## UBXN6, UBX domain protein 6, Sus scrofa

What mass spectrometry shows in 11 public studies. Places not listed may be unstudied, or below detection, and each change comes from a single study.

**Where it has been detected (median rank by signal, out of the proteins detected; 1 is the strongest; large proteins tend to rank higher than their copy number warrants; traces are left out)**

• cecum: #390 of 3500 (1 study)
• distal colon: #480 of 3200 (1 study)
• cerebral cortex: #1000 of 4600 (1 study)
• caudate nucleus: #1300 of 5100 (1 study)
• sperm: #780 of 1800 (1 study)
• duodenum: #1400 of 3500 (1 study)
• sperm: #1100 of 1700 (1 study)
• right ventricle: #2100 of 5000 (1 study)
• granulosa cells: #2000 of 4300 (1 study)
• right atrium: #2200 of 5200 (1 study)
• pituitary gland: #2500 of 6400 (1 study)
• left atrium: #2300 of 5200 (1 study)
• pancreatic ductal organoids: #2900 of 8300 (1 study)
• left ventricle: #2300 of 5000 (1 study)
• kidney: #2200 of 3300 (1 study)
• anterior pituitary cells: #3500 of 6400 (1 study)
• pancreas: #4100 of 6900 (1 study)